# T-complex protein 1 subunit delta (I79_008649) in Cricetulus griseus

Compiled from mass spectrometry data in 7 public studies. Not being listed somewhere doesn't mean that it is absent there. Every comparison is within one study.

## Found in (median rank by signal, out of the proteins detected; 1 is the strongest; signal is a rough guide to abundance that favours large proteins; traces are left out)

- CHO-K1 cells [#190 of 3700 (4 studies, 83 to 300)]
- V79 cells [#360 of 2200 (1 study)]
- CHO-K1GS cells [#1100 of 4700 (1 study)]

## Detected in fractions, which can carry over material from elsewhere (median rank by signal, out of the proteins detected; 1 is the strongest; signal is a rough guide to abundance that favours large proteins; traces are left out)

- CHO cells, subcellular fractions pooled [#180 of 4600 (1 study)]
- CHO-K1 cells, extracellular vesicles [#53 of 280 (1 study)]
- CHO-K1 cells, microvesicles [#81 of 300 (1 study)]
- CHO cells, culture medium [#180 of 1400 (1 study)]

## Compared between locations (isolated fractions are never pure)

- Cricetulus griseus CHO-K1 cells | small extracellular vesicles vs soluble host cell protein, late death phase | quantified only in EV late death (n=2)